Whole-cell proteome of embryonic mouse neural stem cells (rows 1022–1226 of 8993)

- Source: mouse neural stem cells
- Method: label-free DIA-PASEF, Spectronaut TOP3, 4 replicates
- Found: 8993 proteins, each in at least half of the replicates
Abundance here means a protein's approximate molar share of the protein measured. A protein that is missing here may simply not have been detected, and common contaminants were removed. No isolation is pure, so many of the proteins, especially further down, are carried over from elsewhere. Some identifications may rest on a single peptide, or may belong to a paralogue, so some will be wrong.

| Rank | Gene name | Description | Share (%) | Known location |
| --- | --- | --- | --- | --- |
| 1022 | Uqcrb | Cytochrome b-c1 complex subunit 7 | 0.02 | mitochondrion |
| 1023 | Ivd | Isovaleryl-CoA dehydrogenase, mitochondrial | 0.02 | mitochondrion |
| 1024 | Eif3m | Eukaryotic translation initiation factor 3 subunit M | 0.019 | cytoplasm |
| 1025 | Srp68 | Signal recognition particle subunit SRP68 | 0.019 | cytoplasm and nucleus |
| 1026 | Anp32a | Acidic leucine-rich nuclear phosphoprotein 32 family member A | 0.019 | nucleus and cytoplasm |
| 1027 | Mta2 | Metastasis-associated protein MTA2 | 0.019 | nucleus |
| 1028 | Cpne1 | Copine-1 | 0.019 | nucleus and cytoplasm |
| 1029 | Sesn2 | Sestrin-2 | 0.019 | cytoplasm |
| 1030 | Zranb2 | Zinc finger Ran-binding domain-containing protein 2 | 0.019 | nucleus |
| 1031 | Ckap4 | Cytoskeleton-associated protein 4 | 0.019 | endoplasmic reticulum and cell membrane |
| 1032 | Pelp1 | Proline-, glutamic acid- and leucine-rich protein 1 | 0.019 | nucleus and nucleolus |
| 1033 | Ncaph | Condensin complex subunit 2 | 0.019 | nucleus and cytoplasm |
| 1034 | Shank3 | SH3 and multiple ankyrin repeat domains protein 3 | 0.019 | cytoplasm and synapse |
| 1035 | Sf3b6 | Splicing factor 3B subunit 6 | 0.019 | nucleus |
| 1036 | Metap2 | Methionine aminopeptidase 2 | 0.019 | cytoplasm |
| 1037 | Nucb1 | Nucleobindin-1 | 0.019 | Golgi and cytoplasm |
| 1038 | Lsm12 | Protein LSM12 | 0.019 | cytoplasm |
| 1039 | Ankrd17 | Ankyrin repeat domain-containing protein 17 | 0.019 | cytoplasm and nucleus |
| 1040 | Ubap2 | Ubiquitin-associated protein 2 | 0.019 | nucleus and chromosome |
| 1041 | Nans | N-acetylneuraminate-9-phosphate synthase | 0.019 | cytoplasm |
| 1042 | Poldip3 | Polymerase delta-interacting protein 3 | 0.019 | nucleus and cytoplasm |
| 1043 | Pds5b | Sister chromatid cohesion protein PDS5 homolog B | 0.019 | nucleus |
| 1044 | Arpc5 | Actin-related protein 2/3 complex subunit 5 | 0.019 | cytoplasm and cytoskeleton |
| 1045 | Ap2a1 | AP-2 complex subunit alpha-1 | 0.019 | cell membrane and membrane |
| 1046 | Adk | Adenosine kinase | 0.019 | nucleus and cytoplasm |
| 1047 | Mpst | 3-mercaptopyruvate sulfurtransferase | 0.019 | cytoplasm and mitochondrion |
| 1048 | Mtrex | Exosome RNA helicase MTR4 | 0.019 | nucleus and nucleoplasm |
| 1049 | Dad1 | Dolichyl-diphosphooligosaccharide--protein glycosyltransferase subunit DAD1 | 0.019 | endoplasmic reticulum |
| 1050 | Nsun2 | RNA cytosine C(5)-methyltransferase NSUN2 | 0.019 | nucleus and nucleolus |
| 1051 | Tpd52l2 | Tumor protein D54 | 0.019 |  |
| 1052 | Prpf4 | U4/U6 small nuclear ribonucleoprotein Prp4 | 0.019 | nucleus |
| 1053 | Actn1 | Alpha-actinin-1 | 0.019 | cytoplasm and cytoskeleton |
| 1054 | Nup133 | Nuclear pore complex protein Nup133 | 0.019 | nucleus and nuclear pore complex |
| 1055 | Plp2 | Proteolipid protein 2 | 0.019 | membrane |
| 1056 | Polr2a | DNA-directed RNA polymerase II subunit RPB1 | 0.019 | nucleus and cytoplasm |
| 1057 | Spr | Sepiapterin reductase | 0.019 | cytoplasm |
| 1058 | Vdac3 | Non-selective voltage-gated ion channel VDAC3 | 0.019 | mitochondrion and membrane |
| 1059 | Kif15 | Kinesin-like protein KIF15 | 0.019 | cytoplasm and cytoskeleton |
| 1060 | Pdha1 | Pyruvate dehydrogenase E1 component subunit alpha, somatic form, mitochondrial | 0.019 | mitochondrion |
| 1061 | Srp14 | Signal recognition particle 14 kDa protein | 0.019 | cytoplasm |
| 1062 | Clns1a | Methylosome subunit pICln | 0.019 | cytoplasm and cytosol |
| 1063 | Cul1 | Cullin-1 | 0.019 |  |
| 1064 | Mcmbp | Mini-chromosome maintenance complex-binding protein | 0.019 | nucleus |
| 1065 | Picalm | Phosphatidylinositol-binding clathrin assembly protein | 0.019 | cell membrane and membrane |
| 1066 | Palm | Paralemmin-1 | 0.019 | cell membrane and cell projection |
| 1067 | Cdc23 | Cell division cycle protein 23 homolog | 0.019 |  |
| 1068 | Prpf3 | U4/U6 small nuclear ribonucleoprotein Prp3 | 0.019 | nucleus |
| 1069 | Srprb | Signal recognition particle receptor subunit beta | 0.019 | endoplasmic reticulum |
| 1070 | Smc3 | Structural maintenance of chromosomes protein 3 | 0.019 | nucleus and chromosome |
| 1071 | Hmgn2 | Non-histone chromosomal protein HMG-17 | 0.018 | nucleus and cytoplasm |
| 1072 | Lman2 | Vesicular integral-membrane protein VIP36 | 0.018 | Golgi |
| 1073 | Sptbn1 | Spectrin beta chain, non-erythrocytic 1 | 0.018 | cytoplasm and cytoskeleton |
| 1074 | Ubfd1 | Ubiquitin domain-containing protein UBFD1 | 0.018 |  |
| 1075 | Nmt1 | Glycylpeptide N-tetradecanoyltransferase 1 | 0.018 | cytoplasm and cytosol |
| 1076 | Dld | Dihydrolipoyl dehydrogenase, mitochondrial | 0.018 | mitochondrion and nucleus |
| 1077 | Ferry3 | FERRY endosomal RAB5 effector complex subunit 3 | 0.018 | cytoplasm and early endosome |
| 1078 | Rpl29 | Large ribosomal subunit protein eL29 | 0.018 | cytoplasm |
| 1079 | Itprip | Inositol 1,4,5-trisphosphate receptor-interacting protein | 0.018 | cell membrane and nucleus |
| 1080 | Sh3gl1 | Endophilin-A2 | 0.018 | cytoplasm and early endosome membrane |
| 1081 | Atp6v1a | V-type proton ATPase catalytic subunit A | 0.018 | cytoplasm and cytosol |
| 1082 | Ube2d2 | Ubiquitin-conjugating enzyme E2 D2 | 0.018 |  |
| 1083 | Cd2bp2 | CD2 antigen cytoplasmic tail-binding protein 2 | 0.018 | cytoplasm and nucleus |
| 1084 | Irf2bp1 | Interferon regulatory factor 2-binding protein 1 | 0.018 | nucleus |
| 1085 | Cdca8 | Borealin | 0.018 | nucleus and nucleolus |
| 1086 | Dlat | Dihydrolipoyllysine-residue acetyltransferase component of pyruvate dehydrogenase complex, mitochondrial | 0.018 | mitochondrion |
| 1087 | Twf1 | Twinfilin-1 | 0.018 | cytoplasm and cytoskeleton |
| 1088 | Dtymk | Thymidylate kinase | 0.018 |  |
| 1089 | Aifm1 | Apoptosis-inducing factor 1, mitochondrial | 0.018 | mitochondrion and cytoplasm |
| 1090 | Rap1b | Ras-related protein Rap-1b | 0.018 | cell membrane and cytoplasm |
| 1091 | Plaa | Phospholipase A-2-activating protein | 0.018 | nucleus and cytoplasm |
| 1092 | Wdr6 | tRNA (34-2'-O)-methyltransferase regulator WDR6 | 0.018 | cytoplasm |
| 1093 | Akr1b1 | Aldo-keto reductase family 1 member B1 | 0.018 | cytoplasm |
| 1094 | Trir | Telomerase RNA component interacting RNase | 0.018 |  |
| 1095 | Glg1 | Golgi apparatus protein 1 | 0.018 | cell membrane and Golgi |
| 1096 | Acat1 | Acetyl-CoA acetyltransferase, mitochondrial | 0.018 | mitochondrion |
| 1097 | Tm9sf2 | Transmembrane 9 superfamily member 2 | 0.018 | endosome membrane and Golgi |
| 1098 | Dclk1 | Serine/threonine-protein kinase DCLK1 | 0.018 |  |
| 1099 | Pnp | Purine nucleoside phosphorylase | 0.018 | cytoplasm |
| 1100 | Gnaq | Guanine nucleotide-binding protein G(q) subunit alpha | 0.018 | cell membrane and Golgi |
| 1101 | Ndufv1 | NADH dehydrogenase [ubiquinone] flavoprotein 1, mitochondrial | 0.018 | mitochondrion |
| 1102 | Znf706 | Zinc finger protein 706 | 0.018 | cytoplasm and nucleus |
| 1103 | Ranbp3 | Ran-binding protein 3 | 0.018 | cytoplasm and nucleus |
| 1104 | Abcf1 | ATP-binding cassette sub-family F member 1 | 0.018 | cytoplasm and nucleus |
| 1105 | Chek1 | Serine/threonine-protein kinase Chk1 | 0.018 | nucleus and chromosome |
| 1106 | Lsm14a | Protein LSM14 homolog A | 0.018 | cytoplasm and p-body |
| 1107 | Sbds | Ribosome maturation protein SBDS | 0.018 | cytoplasm and nucleus |
| 1108 | Tomm70 | Mitochondrial import receptor subunit TOM70 | 0.018 | mitochondrion |
| 1109 | Sec13 | Protein SEC13 homolog | 0.018 | cytoplasmic vesicle and copii-coated vesicle membrane |
| 1110 | Nup62 | Nuclear pore glycoprotein p62 | 0.018 | nucleus and nuclear pore complex |
| 1111 | Timm50 | Mitochondrial import inner membrane translocase subunit TIM50 | 0.018 | mitochondrion |
| 1112 | Arpp19 | cAMP-regulated phosphoprotein 19 | 0.018 | cytoplasm |
| 1113 | Sox2 | Transcription factor SOX-2 | 0.018 | nucleus and cytoplasm |
| 1114 | Cul4b | Cullin-4B | 0.018 | cytoplasm and nucleus |
| 1115 | Itsn1 | Intersectin-1 | 0.018 | endomembrane system and synapse |
| 1116 | Rbm3 | RNA-binding protein 3 | 0.018 | nucleus and cytoplasm |
| 1117 | Cdc73 | Parafibromin | 0.018 | nucleus |
| 1118 | Dctn1 | Dynactin subunit 1 | 0.018 | cytoplasm and cytoskeleton |
| 1119 | Ktn1 | Kinectin | 0.018 | endoplasmic reticulum |
| 1120 | Strn4 | Striatin-4 | 0.018 | cytoplasm and membrane |
| 1121 | Spcs2 | Signal peptidase complex subunit 2 | 0.018 | endoplasmic reticulum |
| 1122 | Gpx1 | Glutathione peroxidase 1 | 0.018 | cytoplasm and mitochondrion |
| 1123 | Clasp2 | CLIP-associating protein 2 | 0.018 | cytoplasm and cytoskeleton |
| 1124 | Rpa3 | Replication protein A 14 kDa subunit | 0.018 | nucleus |
| 1125 | Cbx1 | Chromobox protein homolog 1 | 0.018 | nucleus |
| 1126 | Ndufa13 | NADH dehydrogenase [ubiquinone] 1 alpha subcomplex subunit 13 | 0.018 | mitochondrion and nucleus |
| 1127 | Nsf | Vesicle-fusing ATPase | 0.018 | cytoplasm |
| 1128 | Uchl5 | Ubiquitin carboxyl-terminal hydrolase isozyme L5 | 0.018 | cytoplasm and nucleus |
| 1129 | Sik3 | Serine/threonine-protein kinase SIK3 | 0.017 | cytoplasm |
| 1130 | Rab5a | Ras-related protein Rab-5A | 0.017 | cell membrane and early endosome membrane |
| 1131 | Plxna1 | Plexin-A1 | 0.017 | cell membrane |
| 1132 | Uba6 | Ubiquitin-like modifier-activating enzyme 6 | 0.017 |  |
| 1133 | Nup85 | Nuclear pore complex protein Nup85 | 0.017 | nucleus and nuclear pore complex |
| 1134 | Rbm10 | RNA-binding protein 10 | 0.017 | nucleus |
| 1135 | Qdpr | Dihydropteridine reductase | 0.017 |  |
| 1136 | mt-Nd3 | NADH-ubiquinone oxidoreductase chain 3 | 0.017 | mitochondrion |
| 1137 | Trip12 | E3 ubiquitin-protein ligase TRIP12 | 0.017 | nucleus and nucleoplasm |
| 1138 | Jam3 | Junctional adhesion molecule C | 0.017 | cell membrane and cell junction |
| 1139 | Anapc2 | Anaphase-promoting complex subunit 2 | 0.017 |  |
| 1140 | Hpf1 | Histone PARylation factor 1 | 0.017 | chromosome and nucleus |
| 1141 | Atp5f1e | ATP synthase F(1) complex subunit epsilon, mitochondrial | 0.017 | mitochondrion |
| 1142 | Rcn3 | Reticulocalbin-3 | 0.017 | endoplasmic reticulum |
| 1143 | Gdi1 | Rab GDP dissociation inhibitor alpha | 0.017 | cytoplasm and Golgi |
| 1144 | Prpf6 | Pre-mRNA-processing factor 6 | 0.017 | nucleus and nucleoplasm |
| 1145 | D1Pas1 | Putative ATP-dependent RNA helicase Pl10 | 0.017 |  |
| 1146 | Psmg1 | Proteasome assembly chaperone 1 | 0.017 | cytoplasm and endoplasmic reticulum |
| 1147 | Mat2b | Methionine adenosyltransferase 2 subunit beta | 0.017 |  |
| 1148 | Celf1 | CUGBP Elav-like family member 1 | 0.017 | nucleus and cytoplasm |
| 1149 | Kif11 | Kinesin-like protein KIF11 | 0.017 | cytoplasm and cytoskeleton |
| 1150 | Myl6 | Myosin light polypeptide 6 | 0.017 |  |
| 1151 | Surf4 | Surfeit locus protein 4 | 0.017 | endoplasmic reticulum and Golgi |
| 1152 | Maged1 | Melanoma-associated antigen D1 | 0.017 | nucleus and cytoplasm |
| 1153 | Eps15l1 | Epidermal growth factor receptor substrate 15-like 1 | 0.017 | cell membrane and nucleus |
| 1154 | Ppp1r7 | Protein phosphatase 1 regulatory subunit 7 | 0.017 | nucleus |
| 1155 | Mad2l1 | Mitotic spindle assembly checkpoint protein MAD2A | 0.017 | nucleus and chromosome |
| 1156 | Mesd | LRP chaperone MESD | 0.017 | endoplasmic reticulum |
| 1157 | Arvcf | Splicing regulator ARVCF | 0.017 | cell junction and adherens junction |
| 1158 | Ube2v1 | Ubiquitin-conjugating enzyme E2 variant 1 | 0.017 | nucleus |
| 1159 | Ivns1abp | Influenza virus NS1A-binding protein homolog | 0.017 | cytoplasm and cytoskeleton |
| 1160 | Mars1 | Methionine--tRNA ligase, cytoplasmic | 0.017 | cytoplasm and cytosol |
| 1161 | Nploc4 | Nuclear protein localization protein 4 homolog | 0.017 | cytoplasm and cytosol |
| 1162 | Ube3a | Ubiquitin-protein ligase E3A | 0.017 | cytoplasm and nucleus |
| 1163 | Pdcd6ip | Programmed cell death 6-interacting protein | 0.017 | cytoplasm and cytosol |
| 1164 | Vapb | Vesicle-associated membrane protein-associated protein B | 0.017 | endoplasmic reticulum |
| 1165 | Anapc4 | Anaphase-promoting complex subunit 4 | 0.017 | nucleus |
| 1166 | Cwc15 | Spliceosome-associated protein CWC15 homolog | 0.017 | nucleus |
| 1167 | RtcA | RNA 3'-terminal phosphate cyclase | 0.017 | nucleus and nucleoplasm |
| 1168 | Tmem43 | Transmembrane protein 43 | 0.017 | endoplasmic reticulum and nucleus |
| 1169 | Kras | GTPase KRas | 0.017 | cell membrane and endomembrane system |
| 1170 | Dnajc2 | DnaJ homolog subfamily C member 2 | 0.017 | nucleus and cytoplasm |
| 1171 | Uhrf1 | E3 ubiquitin-protein ligase UHRF1 | 0.017 | nucleus |
| 1172 | Tial1 | Nucleolysin TIAR | 0.017 | nucleus and cytoplasm |
| 1173 | Arhgef18 | Rho guanine nucleotide exchange factor 18 | 0.017 | cytoplasm and cytoskeleton |
| 1174 | Pde4d | 3',5'-cyclic-AMP phosphodiesterase 4D | 0.017 | cytoplasm and membrane |
| 1175 | Trappc3 | Trafficking protein particle complex subunit 3 | 0.017 | Golgi and endoplasmic reticulum |
| 1176 | Uggt1 | UDP-glucose:glycoprotein glucosyltransferase 1 | 0.017 | endoplasmic reticulum |
| 1177 | Cul3 | Cullin-3 | 0.017 | nucleus and Golgi |
| 1178 | Timm13 | Mitochondrial import inner membrane translocase subunit Tim13 | 0.017 | mitochondrion |
| 1179 | Acin1 | Apoptotic chromatin condensation inducer in the nucleus | 0.017 | nucleus and nucleoplasm |
| 1180 | Fhl1 | Four and a half LIM domains protein 1 | 0.017 | cytoplasm and nucleus |
| 1181 | Pold2 | DNA polymerase delta subunit 2 | 0.017 | nucleus |
| 1182 | Usp47 | Ubiquitin carboxyl-terminal hydrolase 47 | 0.017 | cytoplasm |
| 1183 | Pola1 | DNA polymerase alpha catalytic subunit | 0.017 | nucleus and cytoplasm |
| 1184 | Prkar1a | cAMP-dependent protein kinase type I-alpha regulatory subunit | 0.017 | cell membrane |
| 1185 | Ilkap | Integrin-linked kinase-associated serine/threonine phosphatase 2C | 0.017 | cytoplasm |
| 1186 | Abracl | Costars family protein ABRACL | 0.017 |  |
| 1187 | Pfdn5 | Prefoldin subunit 5 | 0.017 | nucleus |
| 1188 | Sec22b | Vesicle-trafficking protein SEC22b | 0.017 | endoplasmic reticulum and Golgi |
| 1189 | Manf | Mesencephalic astrocyte-derived neurotrophic factor | 0.017 | secreted and endoplasmic reticulum |
| 1190 | Ppih | Peptidyl-prolyl cis-trans isomerase H | 0.016 | nucleus and cytoplasm |
| 1191 | Acp1 | Low molecular weight phosphotyrosine protein phosphatase | 0.016 | cytoplasm |
| 1192 | Prkra | Interferon-inducible double-stranded RNA-dependent protein kinase activator A | 0.016 | cytoplasm and perinuclear region |
| 1193 | Dis3 | Exosome complex exonuclease RRP44 | 0.016 | cytoplasm and nucleus |
| 1194 | Elp4 | Elongator complex protein 4 | 0.016 | cytoplasm and nucleus |
| 1195 | Cul4a | Cullin-4A | 0.016 |  |
| 1196 | Tjp2 | Tight junction protein 2 | 0.016 | cell junction and adherens junction |
| 1197 | Dnajb1 | DnaJ homolog subfamily B member 1 | 0.016 | cytoplasm and nucleus |
| 1198 | Emc8 | ER membrane protein complex subunit 8 | 0.016 | endoplasmic reticulum |
| 1199 | Rnaseh2a | Ribonuclease H2 subunit A | 0.016 | nucleus |
| 1200 | Mapk12 | Mitogen-activated protein kinase 12 | 0.016 | cytoplasm and nucleus |
| 1201 | Hirip3 | HIRA-interacting protein 3 | 0.016 | nucleus |
| 1202 | Cep170 | Centrosomal protein of 170 kDa | 0.016 | cytoplasm and cytoskeleton |
| 1203 | Igf2r | Cation-independent mannose-6-phosphate receptor | 0.016 | Golgi and endosome membrane |
| 1204 | Pcmt1 | Protein-L-isoaspartate(D-aspartate) O-methyltransferase | 0.016 | cytoplasm and cytosol |
| 1205 | Arpc2 | Actin-related protein 2/3 complex subunit 2 | 0.016 | cytoplasm and cytoskeleton |
| 1206 | Foxg1 | Forkhead box protein G1 | 0.016 | nucleus |
| 1207 | Tbca | Tubulin-specific chaperone A | 0.016 | cytoplasm and cytoskeleton |
| 1208 | Mogs | Mannosyl-oligosaccharide glucosidase | 0.016 | endoplasmic reticulum |
| 1209 | Dhx36 | ATP-dependent DNA/RNA helicase DHX36 | 0.016 | nucleus and cytoplasm |
| 1210 | Pgam5 | Serine/threonine-protein phosphatase PGAM5, mitochondrial | 0.016 | mitochondrion |
| 1211 | Gstp1 | Glutathione S-transferase P 1 | 0.016 | cytoplasm and mitochondrion |
| 1212 | Gtf2f2 | General transcription factor IIF subunit 2 | 0.016 | nucleus |
| 1213 | Bccip | BRCA2 and CDKN1A-interacting protein | 0.016 | nucleus and cytoplasm |
| 1214 | Kdm1a | Lysine-specific histone demethylase 1A | 0.016 | nucleus and chromosome |
| 1215 | Prim2 | DNA primase large subunit | 0.016 |  |
| 1216 | Aldh7a1 | Alpha-aminoadipic semialdehyde dehydrogenase | 0.016 | cytoplasm and cytosol |
| 1217 | Prdx4 | Peroxiredoxin-4 | 0.016 | cytoplasm and endoplasmic reticulum |
| 1218 | Wdr5 | WD repeat-containing protein 5 | 0.016 | nucleus |
| 1219 | Pum2 | Pumilio homolog 2 | 0.016 | cytoplasm and cytoplasmic granule |
| 1220 | Nrdc | Nardilysin | 0.016 | mitochondrion and cell projection |
| 1221 | Snx2 | Sorting nexin-2 | 0.016 | early endosome membrane and cell projection |
| 1222 | Sec61g | Protein transport protein Sec61 subunit gamma | 0.016 | endoplasmic reticulum |
| 1223 | Gtf2e1 | General transcription factor IIE subunit 1 | 0.016 | nucleus |
| 1224 | Nfs1 | Cysteine desulfurase | 0.016 | mitochondrion |
| 1225 | Timeless | Protein timeless homolog | 0.016 | nucleus and chromosome |
| 1226 | Ccdc124 | Coiled-coil domain-containing protein 124 | 0.016 | cytoplasm and cytoskeleton |